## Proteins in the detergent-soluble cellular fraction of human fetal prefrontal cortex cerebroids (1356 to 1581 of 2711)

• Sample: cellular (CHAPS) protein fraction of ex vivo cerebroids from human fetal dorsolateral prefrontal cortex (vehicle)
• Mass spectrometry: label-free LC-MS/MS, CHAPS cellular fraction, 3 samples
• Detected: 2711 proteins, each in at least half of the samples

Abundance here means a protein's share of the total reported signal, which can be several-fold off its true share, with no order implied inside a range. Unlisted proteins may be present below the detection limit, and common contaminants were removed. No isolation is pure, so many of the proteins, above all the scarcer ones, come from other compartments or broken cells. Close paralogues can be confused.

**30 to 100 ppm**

| gene name | accession | protein | annotated in |
| --- | --- | --- | --- |
| ARHGEF2 | V9GYM8 | Rho guanine nucleotide exchange factor 2 |  |
| BRD4 | O60885 | Bromodomain-containing protein 4 | nucleus and chromosome |
| CALB2 | P22676 | Calretinin | synapse and cell projection |
| CELF2 | A0A0J9YXJ0 | CUGBP Elav-like family member 2 |  |
| CHERP | J3QK89 | Calcium homeostasis endoplasmic reticulum protein |  |
| COPS3 | Q9UNS2 | COP9 signalosome complex subunit 3 | cytoplasm and nucleus |
| EFL1 | Q7Z2Z2 | Elongation factor-like GTPase 1 |  |
| EIF1 | K7EM18 | Eukaryotic translation initiation factor 1 |  |
| EIF3J | O75822 | Eukaryotic translation initiation factor 3 subunit J | cytoplasm |
| FKBP2 | P26885 | Peptidyl-prolyl cis-trans isomerase FKBP2 | endoplasmic reticulum |
| GPC4 | O75487 | Glypican-4 | cell membrane and secreted |
| HECTD4 | J3KPF0 | Probable E3 ubiquitin-protein ligase HECTD4 |  |
| MAPK3 | P27361 | Mitogen-activated protein kinase 3 | cytoplasm and nucleus |
| NCBP1 | Q09161 | Nuclear cap-binding protein subunit 1 | nucleus and cytoplasm |
| NRBP1 | F8W6G1 | Nuclear receptor-binding protein |  |
| NUP210 | Q8TEM1 | Nuclear pore membrane glycoprotein 210 | nucleus and nuclear pore complex |
| RANBP3 | Q9H6Z4 | Ran-binding protein 3 | cytoplasm and nucleus |
| RPA3 | P35244 | Replication protein A 14 kDa subunit | nucleus |
| RPL19 | P84098 | Large ribosomal subunit protein eL19 | cytoplasm |
| RPS26 | P62854 | Small ribosomal subunit protein eS26 | cytoplasm and cytosol |
| TIMM13 | Q9Y5L4 | Mitochondrial import inner membrane translocase subunit Tim13 | mitochondrion |
| TMEM33 | P57088 | Transmembrane protein 33 | endoplasmic reticulum and melanosome |
| TUBG1 | P23258 | Tubulin gamma-1 chain | cytoplasm and cytoskeleton |
| UBAP2L | Q14157 | Ubiquitin-associated protein 2-like | nucleus and chromosome |
| UBE2L3 | P68036 | Ubiquitin-conjugating enzyme E2 L3 | nucleus and cytoplasm |
| UQCRQ | O14949 | Cytochrome b-c1 complex subunit 8 | mitochondrion |

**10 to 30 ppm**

| gene | accession | protein | annotated in |
| --- | --- | --- | --- |
| ABAT | H3BRN4 | 4-aminobutyrate aminotransferase, mitochondrial |  |
| ABHD10 | Q9NUJ1 | Palmitoyl-protein thioesterase ABHD10, mitochondrial | mitochondrion |
| ABHD6 | Q9BV23 | Monoacylglycerol lipase ABHD6 | late endosome membrane and lysosome |
| ACACA | Q13085 | Acetyl-CoA carboxylase 1 | cytoplasm and cytosol |
| ACAD9 | Q9H845 | Complex I assembly factor ACAD9, mitochondrial | mitochondrion |
| ACADVL | P49748 | Very long-chain specific acyl-CoA dehydrogenase, mitochondrial | mitochondrion |
| ADNP | Q9H2P0 | Activity-dependent neuroprotector homeobox protein | nucleus and chromosome |
| ADSL | P30566 | Adenylosuccinate lyase |  |
| ADSS2 | P30520 | Adenylosuccinate synthetase isozyme 2 | cytoplasm and mitochondrion |
| AFG3L2 | Q9Y4W6 | Mitochondrial inner membrane m-AAA protease component AFG3L2 | mitochondrion |
| AGO1 | Q9UL18 | Protein argonaute-1 | cytoplasm and p-body |
| AGO3 | Q9H9G7 | Protein argonaute-3 | cytoplasm and p-body |
| AIMP1 | Q12904 | Aminoacyl tRNA synthase complex-interacting multifunctional protein 1 | nucleus and cytoplasm |
| AKT3 | Q9Y243 | RAC-gamma serine/threonine-protein kinase | nucleus and cytoplasm |
| ALDH18A1 | P54886 | Delta-1-pyrroline-5-carboxylate synthase | mitochondrion |
| ANXA7 | P20073 | Annexin A7 |  |
| ARF5 | P84085 | ADP-ribosylation factor 5 | Golgi and cytoplasm |
| ARHGAP21 | Q5T5U3 | Rho GTPase-activating protein 21 | Golgi and cell junction |
| ARHGEF7 | Q14155 | Rho guanine nucleotide exchange factor 7 | cell junction and focal adhesion |
| ARID1A | O14497 | AT-rich interactive domain-containing protein 1A | nucleus |
| ATP5MF-PTCD1 | G3V325 | ATP5MF-PTCD1 readthrough |  |
| ATP6V1F | Q16864 | V-type proton ATPase subunit F | cytoplasmic vesicle and secretory vesicle |
| ATP6V1G1 | O75348 | V-type proton ATPase subunit G 1 | apical cell membrane |
| ATXN2L | Q8WWM7 | Ataxin-2-like protein | membrane and cytoplasm |
| BAZ1B | Q9UIG0 | Tyrosine-protein kinase BAZ1B | nucleus |
| BCCIP | Q9P287 | BRCA2 and CDKN1A-interacting protein | nucleus and cytoplasm |
| BPNT1 | O95861 | 3'(2'),5'-bisphosphate nucleotidase 1 |  |
| BZW1 | Q7L1Q6 | eIF5-mimic protein 2 |  |
| C17orf62 | J3KSJ5 | Essential for reactive oxygen species protein |  |
| CD200 | P41217 | OX-2 membrane glycoprotein | cell membrane |
| CHAMP1 | Q96JM3 | Chromosome alignment-maintaining phosphoprotein 1 | nucleus and chromosome |
| CHORDC1 | Q9UHD1 | Cysteine and histidine-rich domain-containing protein 1 |  |
| COMT | P21964 | Catechol O-methyltransferase | cytoplasm and cell membrane |
| COPE | M0QXB4 | Coatomer protein complex, subunit epsilon, isoform CRA_g |  |
| COPG1 | Q9Y678 | Coatomer subunit gamma-1 | cytoplasm and Golgi |
| COPG2 | Q9UBF2 | Coatomer subunit gamma-2 | cytoplasm and cytosol |
| COPS8 | Q99627 | COP9 signalosome complex subunit 8 | cytoplasm and nucleus |
| COPZ1 | F8VVA7 | Coatomer subunit zeta-1 |  |
| COX5A | P20674 | Cytochrome c oxidase subunit 5A, mitochondrial | mitochondrion |
| COX5B | P10606 | Cytochrome c oxidase subunit 5B, mitochondrial | mitochondrion |
| CSRP2 | F8VW96 | Cysteine and glycine-rich protein 2 |  |
| CSTF2 | E7EWR4 | Cleavage stimulation factor subunit 2 |  |
| CUL4B | Q13620 | Cullin-4B | cytoplasm and nucleus |
| DAZAP1 | Q96EP5 | DAZ-associated protein 1 | cytoplasm and nucleus |
| DCAF7 | P61962 | DDB1- and CUL4-associated factor 7 | cytoplasm and nucleus |
| DCTN4 | Q9UJW0 | Dynactin subunit 4 | cytoplasm and cytoskeleton |
| DIS3 | Q9Y2L1 | Exosome complex exonuclease RRP44 | cytoplasm and nucleus |
| DNAJB11 | Q9UBS4 | DnaJ homolog subfamily B member 11 | endoplasmic reticulum |
| DNAJC9 | Q8WXX5 | DnaJ homolog subfamily C member 9 | nucleus and cytoplasm |
| DNM2 | P50570 | Dynamin-2 | cytoplasm and cytoskeleton |
| DUT | P33316 | Deoxyuridine 5'-triphosphate nucleotidohydrolase, mitochondrial | nucleus and mitochondrion |
| DYNC1I1 | O14576 | Cytoplasmic dynein 1 intermediate chain 1 | cytoplasm and chromosome |
| EDC4 | Q6P2E9 | Enhancer of mRNA-decapping protein 4 | cytoplasm and p-body |
| EEF1E1 | O43324 | Eukaryotic translation elongation factor 1 epsilon-1 | cytoplasm and cytosol |
| EIF2A | Q9BY44 | Eukaryotic translation initiation factor 2A |  |
| EIF2AK2 | P19525 | Interferon-induced, double-stranded RNA-activated protein kinase | cytoplasm and nucleus |
| EIF2S2 | P20042 | Eukaryotic translation initiation factor 2 subunit 2 | cytoplasm and cytosol |
| EIF3G | O75821 | Eukaryotic translation initiation factor 3 subunit G | cytoplasm and nucleus |
| EIF3M | Q7L2H7 | Eukaryotic translation initiation factor 3 subunit M | cytoplasm |
| ELAVL2 | A0A0A0MRX1 | ELAV-like protein |  |
| EPHA7 | Q15375 | Ephrin type-A receptor 7 | cell membrane |
| EPN1 | Q9Y6I3 | Epsin-1 | cytoplasm and cell membrane |
| ERGIC1 | Q969X5 | Endoplasmic reticulum-Golgi intermediate compartment protein 1 | endoplasmic reticulum and Golgi |
| ERLIN2 | O94905 | Erlin-2 | endoplasmic reticulum |
| EXOC8 | Q8IYI6 | Exocyst complex component 8 | cytoplasm and perinuclear region |
| FEN1 | P39748 | Flap endonuclease 1 | nucleus and nucleolus |
| FERMT2 | Q96AC1 | Fermitin family homolog 2 | cytoplasm and cell cortex |
| FLII | Q13045 | Protein flightless-1 homolog | nucleus and cytoplasm |
| GATAD2B | Q8WXI9 | Transcriptional repressor p66-beta | nucleus and chromosome |
| GCSH | P23434 | Glycine cleavage system H protein, mitochondrial | mitochondrion |
| GDPD1 | Q8N9F7 | Lysophospholipase D GDPD1 | cytoplasm and membrane |
| GGA1 | Q9UJY5 | ADP-ribosylation factor-binding protein GGA1 | Golgi and endosome membrane |
| GGCT | O75223 | Gamma-glutamylcyclotransferase |  |
| GIT1 | Q9Y2X7 | ARF GTPase-activating protein GIT1 | cytoplasm and synapse |
| GLG1 | Q92896 | Golgi apparatus protein 1 | Golgi and cytoplasm |
| GPM6B | B7Z613 | Neuronal membrane glycoprotein M6-b |  |
| GPSM1 | A0A0A0MRC4 | G-protein-signaling modulator 1 |  |
| GTF2F1 | P35269 | General transcription factor IIF subunit 1 | nucleus |
| HAGH | Q16775 | Hydroxyacylglutathione hydrolase, mitochondrial | mitochondrion and cytoplasm |
| HMGA2 | F5H6H0 | High mobility group protein HMGI-C |  |
| HNRNPH2 | P55795 | Heterogeneous nuclear ribonucleoprotein H2 | nucleus and nucleoplasm |
| HNRNPLL | D6W592 | Heterogeneous nuclear ribonucleoprotein L-like |  |
| HSDL2 | Q6YN16 | Hydroxysteroid dehydrogenase-like protein 2 | peroxisome and mitochondrion |
| IGSF21 | Q96ID5 | Immunoglobulin superfamily member 21 | postsynaptic cell membrane |
| IK | Q13123 | Protein Red | nucleus and nucleoplasm |
| ITGA2 | P17301 | Integrin alpha-2 | membrane |
| ITPA | Q9BY32 | Inosine triphosphate pyrophosphatase | cytoplasm |
| KIF1A | Q12756 | Kinesin-like protein KIF1A | cytoplasm and cytoskeleton |
| KIFAP3 | Q92845 | Kinesin-associated protein 3 |  |
| KYAT3 | Q6YP21 | Kynurenine--oxoglutarate transaminase 3 |  |
| LAMTOR1 | Q6IAA8 | Ragulator complex protein LAMTOR1 | lysosome and late endosome membrane |
| LARP1 | Q6PKG0 | La-related protein 1 | cytoplasm and cytoplasmic granule |
| LGALSL | Q3ZCW2 | Galectin-related protein |  |
| LNPK | Q9C0E8 | Endoplasmic reticulum junction formation protein lunapark | endoplasmic reticulum |
| LPCAT1 | Q8NF37 | Lysophosphatidylcholine acyltransferase 1 | endoplasmic reticulum and Golgi |
| LSM1 | O15116 | U6 snRNA-associated Sm-like protein LSm1 | cytoplasm and p-body |
| LSM14B | Q9BX40 | Protein LSM14 homolog B | cytoplasm and cytoplasmic ribonucleoprotein granule |
| LSM4 | V9GZ56 | U6 snRNA-associated Sm-like protein LSm4 |  |
| LYPLA1 | O75608 | Acyl-protein thioesterase 1 | cytoplasm and cell membrane |
| LZIC | Q8WZA0 | Protein LZIC |  |
| MAPK10 | A0A286YEW9 | Mitogen-activated protein kinase |  |
| MAPK8IP3 | A0A087WYG2 | C-Jun-amino-terminal kinase-interacting protein 3 |  |
| MESD | Q14696 | LRP chaperone MESD | endoplasmic reticulum |
| MSH2 | P43246 | DNA mismatch repair protein Msh2 | nucleus and chromosome |
| MSH6 | P52701 | DNA mismatch repair protein Msh6 | nucleus and chromosome |
| MT-CO2 | P00403 | Cytochrome c oxidase subunit 2 | mitochondrion |
| MTA1 | Q13330 | Metastasis-associated protein MTA1 | nucleus and cytoplasm |
| MVK | Q03426 | Mevalonate kinase | cytoplasm and peroxisome |
| NAA15 | Q9BXJ9 | N-alpha-acetyltransferase 15, NatA auxiliary subunit | cytoplasm and nucleus |
| NCK2 | O43639 | Cytoplasmic protein NCK2 | cytoplasm and endoplasmic reticulum |
| NCOA5 | Q9HCD5 | Nuclear receptor coactivator 5 | nucleus |
| NDRG3 | Q9UGV2 | Protein NDRG3 |  |
| NDUFB4 | O95168 | NADH dehydrogenase [ubiquinone] 1 beta subcomplex subunit 4 | mitochondrion |
| NDUFS7 | F5GXJ1 | NADH dehydrogenase [ubiquinone] iron-sulfur protein 7, mitochondrial |  |
| NDUFS8 | O00217 | NADH dehydrogenase [ubiquinone] iron-sulfur protein 8, mitochondrial | mitochondrion |
| NHERF1 | O14745 | Na(+)/H(+) exchange regulatory cofactor NHE-RF1 | cytoplasm and apical cell membrane |
| NIF3L1 | Q9GZT8 | NIF3-like protein 1 | cytoplasm and nucleus |
| NME1 | P15531 | Nucleoside diphosphate kinase A | cytoplasm and nucleus |
| NT5C2 | P49902 | Cytosolic purine 5'-nucleotidase | cytoplasm and cytosol |
| NT5DC2 | Q9H857 | 5'-nucleotidase domain-containing protein 2 | cytoplasm |
| PACS1 | Q6VY07 | Phosphofurin acidic cluster sorting protein 1 | Golgi |
| PANK4 | Q9NVE7 | 4'-phosphopantetheine phosphatase | cytoplasm |
| PBDC1 | Q9BVG4 | Protein PBDC1 |  |
| PITPNA | F5GWE5 | Phosphatidylinositol transfer protein alpha isoform |  |
| PLBD2 | Q8NHP8 | Putative phospholipase B-like 2 | lysosome |
| POLR2B | P30876 | DNA-directed RNA polymerase II subunit RPB2 | nucleus |
| PPIH | O43447 | Peptidyl-prolyl cis-trans isomerase H | nucleus and cytoplasm |
| PPP1R12A | O14974 | Protein phosphatase 1 regulatory subunit 12A | cytoplasm and cytoskeleton |
| PPP1R1B | Q9UD71 | Protein phosphatase 1 regulatory subunit 1B | cytoplasm |
| PPP1R8 | Q12972 | Nuclear inhibitor of protein phosphatase 1 | nucleus and cytoplasm |
| PPP2CA | P67775 | Serine/threonine-protein phosphatase 2A catalytic subunit alpha isoform | cytoplasm and nucleus |
| PPP2R5E | Q16537 | Serine/threonine-protein phosphatase 2A 56 kDa regulatory subunit epsilon isoform | cytoplasm |
| PPP3CB | P16298 | Serine/threonine-protein phosphatase 2B catalytic subunit beta isoform | cytoplasm |
| PPP4R3A | Q6IN85 | Serine/threonine-protein phosphatase 4 regulatory subunit 3A | cytoplasm and cytoskeleton |
| PPP6C | O00743 | Serine/threonine-protein phosphatase 6 catalytic subunit | mitochondrion and cytoplasm |
| PRAF2 | O60831 | PRA1 family protein 2 | endosome membrane |
| PRCP | P42785 | Lysosomal Pro-X carboxypeptidase | lysosome |
| PRKRA | O75569 | Interferon-inducible double-stranded RNA-dependent protein kinase activator A | cytoplasm and perinuclear region |
| PSME2 | A0A087X1Z3 | Proteasome activator complex subunit 2 |  |
| PSMF1 | Q92530 | Proteasome inhibitor PI31 subunit | cytoplasm and endoplasmic reticulum |
| PTGFRN | Q9P2B2 | Prostaglandin F2 receptor negative regulator | endoplasmic reticulum and Golgi |
| PTPN23 | Q9H3S7 | Tyrosine-protein phosphatase non-receptor type 23 | nucleus and cytoplasm |
| PTPRD | P23468 | Receptor-type tyrosine-protein phosphatase delta | membrane |
| QARS1 | P47897 | Glutamine--tRNA ligase | cytoplasm and cytosol |
| QNG1 | Q5T6V5 | Queuosine 5'-phosphate N-glycosylase/hydrolase |  |
| RAB4B | P61018 | Ras-related protein Rab-4B | cell membrane and early endosome membrane |
| RAI14 | Q9P0K7 | Ankycorbin | cytoplasm and cytoskeleton |
| RANBP2 | P49792 | E3 SUMO-protein ligase RanBP2 | nucleus and nuclear pore complex |
| RANGAP1 | P46060 | Ran GTPase-activating protein 1 | cytoplasm and nucleus |
| RBM17 | Q96I25 | Splicing factor 45 | nucleus |
| RBM25 | P49756 | RNA-binding protein 25 | nucleus and cytoplasm |
| RCOR1 | Q9UKL0 | REST corepressor 1 | nucleus |
| RHEB | Q15382 | GTP-binding protein Rheb | endomembrane system and lysosome |
| RNF2 | Q99496 | E3 ubiquitin-protein ligase RING2 | nucleus and cytoplasm |
| RPL21 | P46778 | Large ribosomal subunit protein eL21 | cytoplasm and cytosol |
| RPRD1A | Q96P16 | Regulation of nuclear pre-mRNA domain-containing protein 1A | nucleus |
| RPS28 | P62857 | Small ribosomal subunit protein eS28 | cytoplasm and cytosol |
| RSL1D1 | O76021 | Ribosomal L1 domain-containing protein 1 | nucleus and nucleolus |
| SARM1 | Q6SZW1 | NAD(+) hydrolase SARM1 | cytoplasm and cell projection |
| SCP2 | P22307 | Sterol carrier protein 2 | peroxisome and cytoplasm |
| SCRIB | A0A0G2JPP5 | Protein scribble homolog |  |
| SCYL2 | A0A0U1RQQ9 | SCY1-like protein 2 |  |
| SEC23A | Q15436 | Protein transport protein Sec23A | cytoplasmic vesicle and copii-coated vesicle membrane |
| SEC24B | O95487 | Protein transport protein Sec24B | cytoplasmic vesicle and copii-coated vesicle membrane |
| SERPINB6 | A0A087X1N8 | Serpin B6 |  |
| SF3B6 | Q9Y3B4 | Splicing factor 3B subunit 6 | nucleus |
| SGPL1 | O95470 | Sphingosine-1-phosphate lyase 1 | endoplasmic reticulum |
| SH3BGRL | O75368 | Adapter SH3BGRL | cytoplasm and cytosol |
| SMYD3 | Q9H7B4 | Histone-lysine N-methyltransferase SMYD3 | cytoplasm and nucleus |
| SNRPF | P62306 | Small nuclear ribonucleoprotein F | cytoplasm and cytosol |
| SNX2 | O60749 | Sorting nexin-2 | early endosome membrane and cell projection |
| SOD1 | P00441 | Superoxide dismutase [Cu-Zn] | cytoplasm and nucleus |
| SOX5 | P35711 | Transcription factor SOX-5 | nucleus |
| SRGAP3 | O43295 | SLIT-ROBO Rho GTPase-activating protein 3 |  |
| SRP68 | Q9UHB9 | Signal recognition particle subunit SRP68 | cytoplasm and nucleus |
| SRRM2 | Q9UQ35 | Serine/arginine repetitive matrix protein 2 | nucleus |
| SRSF11 | Q05519 | Serine/arginine-rich splicing factor 11 | nucleus |
| STAU1 | O95793 | Double-stranded RNA-binding protein Staufen homolog 1 | cytoplasm and rough endoplasmic reticulum |
| STK26 | B4E0Y9 | Serine/threonine-protein kinase 26 |  |
| SUCLG1 | P53597 | Succinate--CoA ligase [ADP/GDP-forming] subunit alpha, mitochondrial | mitochondrion |
| SUGP2 | M0R2Z9 | SURP and G-patch domain-containing protein 2 |  |
| TBCE | Q15813 | Tubulin-specific chaperone E | cytoplasm and cytoskeleton |
| TBK1 | Q9UHD2 | Serine/threonine-protein kinase TBK1 | cytoplasm |
| TBR1 | Q16650 | T-box brain protein 1 | nucleus |
| THUMPD1 | Q9NXG2 | THUMP domain-containing protein 1 |  |
| THY1 | E9PNQ8 | Thy-1 membrane glycoprotein |  |
| TIAL1 | Q01085 | Nucleolysin TIAR | nucleus and cytoplasm |
| TMEM35A | Q53FP2 | Novel acetylcholine receptor chaperone | peroxisome and cytoplasmic vesicle |
| TMEM43 | Q9BTV4 | Transmembrane protein 43 | endoplasmic reticulum and nucleus |
| TP53I11 | E9PPM1 | Tumor protein p53-inducible protein 11 |  |
| TWF1 | Q12792 | Twinfilin-1 | cytoplasm and cytoskeleton |
| U2AF1L5 | P0DN76 | Splicing factor U2AF 35 kDa subunit-like protein |  |
| UBQLN1 | Q9UMX0 | Ubiquilin-1 | cytoplasm and nucleus |
| UBXN7 | O94888 | UBX domain-containing protein 7 | nucleus |
| VANGL2 | Q9ULK5 | Vang-like protein 2 | cell membrane |
| VAT1L | Q9HCJ6 | Synaptic vesicle membrane protein VAT-1 homolog-like |  |
| VPS45 | Q9NRW7 | Vacuolar protein sorting-associated protein 45 | Golgi and endosome membrane |
| WDR37 | Q9Y2I8 | WD repeat-containing protein 37 | cytoplasm and nucleus |
| WDR5 | P61964 | WD repeat-containing protein 5 | nucleus |
| ZNF207 | X6R4W8 | BUB3-interacting and GLEBS motif-containing protein ZNF207 |  |